ODR4 (Protein odr-4 homolog), Gallus gallus [Q5ZKH8]

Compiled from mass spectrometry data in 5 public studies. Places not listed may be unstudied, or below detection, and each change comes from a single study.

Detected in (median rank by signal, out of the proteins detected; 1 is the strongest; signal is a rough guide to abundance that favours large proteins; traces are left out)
brain: no. 2500 of 6300 (1 study)
DT40 cells: no. 2400 of 5100 (2 studies, 2300 to 2500)
bursa of Fabricius (Gallus gallus with Reticuloendotheliosis virus): no. 2600 of 5600 (1 study)
liver: no. 3400 of 5300 (1 study)